## Frontal cortex metabolites in mice given 2-deoxyglucose versus saline

Mice received intraperitoneal 2-deoxyglucose (4 g/kg) or saline twice weekly for six weeks, and frontal cortex was collected 16 hours after the last injection. 2-Deoxyglucose is a glucose analogue that is taken up and phosphorylated by hexokinase but cannot proceed through glycolysis, so it is used to mimic the brain glucose hypometabolism seen in C9orf72 repeat-expansion carriers. Polar metabolites were measured by HILIC liquid chromatography–mass spectrometry.

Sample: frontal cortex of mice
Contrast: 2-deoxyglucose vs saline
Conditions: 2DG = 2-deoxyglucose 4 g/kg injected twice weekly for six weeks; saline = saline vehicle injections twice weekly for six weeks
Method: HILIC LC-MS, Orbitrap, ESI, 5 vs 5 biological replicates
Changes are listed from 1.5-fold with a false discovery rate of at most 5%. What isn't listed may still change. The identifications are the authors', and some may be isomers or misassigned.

Of 174 compounds tested, 5 were higher and 1 lower in “2DG” than in “saline”.

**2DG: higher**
metabolite	fold	same direction in
2-Deoxyglucose 6-phosphate	140×	5/5
Hippuric acid	4.2×	5/5
AICAR	1.9×	5/5
Purine	1.9×	4/4
N-Acetylglucosamine	1.8×	5/5

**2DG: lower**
name	fold	same direction in
Gluconic acid	1.7×	5/5

2-Deoxyglucose 6-phosphate, the phosphorylated form of the drug that is trapped inside cells, rises by far the most, confirming that the compound reached and was taken up by the cortex. Beyond it, a few metabolites also pass the test, rising by about two- to four-fold (hippuric acid 4.2-fold), including AICAR, a purine-synthesis intermediate, and falling for gluconic acid.